== Disp2 Protein dispatched homolog 2, Mus musculus ==

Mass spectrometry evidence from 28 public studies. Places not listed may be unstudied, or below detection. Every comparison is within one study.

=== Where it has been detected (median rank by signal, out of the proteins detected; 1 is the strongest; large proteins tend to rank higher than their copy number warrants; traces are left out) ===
  Neuro-2a cells	rank 2400 of 6900 (3 studies, 1400 to 4500)
  cortical neurons	rank 2800 of 7700 (2 studies, 1800 to 3800)
  hippocampus	rank 3800 of 7200 (4 studies, 3600 to 5100)
  hippocampal neurons	rank 4000 of 8000 (1 study)
  prefrontal cortex	rank 3800 of 6200 (1 study)
  cerebral cortex	rank 4100 of 7000 (1 study)
  hypothalamus	rank 4100 of 6600 (2 studies)
  thalamus	rank 4800 of 8800 (1 study)
  primary neurons	rank 5200 of 9200 (1 study)
  brain	rank 4900 of 7600 (5 studies, 4200 to 5100)
  ML-1 cells	rank 4800 of 7000 (1 study)
  MIN6 cells	rank 5700 of 8300 (1 study)

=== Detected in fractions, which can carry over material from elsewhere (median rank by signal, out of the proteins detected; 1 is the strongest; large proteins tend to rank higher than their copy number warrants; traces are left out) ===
  dermal microvascular endothelial cells, extracellular vesicles	rank 590 of 3300 (1 study)

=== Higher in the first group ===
  membrane fraction of bone marrow cells from INR leukemic mice co-cultured with bone marrow endothelial cells; Compound 27 Elovl1 inhibitor (7 days) vs vehicle: 2.2x (n=3)
  corpus callosum of mice; lysolecithin lesion at 7 dpi vs no injection: 1.5x (n=4)

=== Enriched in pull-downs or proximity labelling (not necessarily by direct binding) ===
  streptavidin pull-downs of V5-FZD4-BioID from mouse bEnd.3 brain endothelial cells vs streptavidin pull-downs of GFP-BioID from mouse bEnd.3 brain endothelial cells; FZD4-BioID pull-down vs GFP-BioID pull-down: 12x (n=2)

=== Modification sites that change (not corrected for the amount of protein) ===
  S1119 phosphorylation (Q8CIP5): hippocampus of adult male C57BL/6N mice; pilocarpine-induced status epilepticus vs mock treatment, both 24 h after, diazepam given to both: 1.3x higher (n=4)
  S1121 phosphorylation (Q8CIP5): cultured hippocampal neurons from mouse embryos (DIV21); high KCl (56 mM, 5 min) vs low KCl (5.6 mM, 5 min): 1.5x lower (n=4)
  S1198 phosphorylation (Q8CIP5): hippocampus of adult male C57BL/6N mice; pilocarpine-induced status epilepticus vs mock treatment, both 4 h after, diazepam given to both: 1.4x lower (n=4)
  S1198 phosphorylation (Q8CIP5): hippocampus of adult male C57BL/6N mice; pilocarpine-induced status epilepticus vs mock treatment, both 24 h after, diazepam given to both: 1.3x higher (n=4)
  S1317 phosphorylation (Q8CIP5): hippocampus of adult male C57BL/6N mice; pilocarpine-induced status epilepticus vs mock treatment, both 24 h after, diazepam given to both: 1.4x higher (n=4)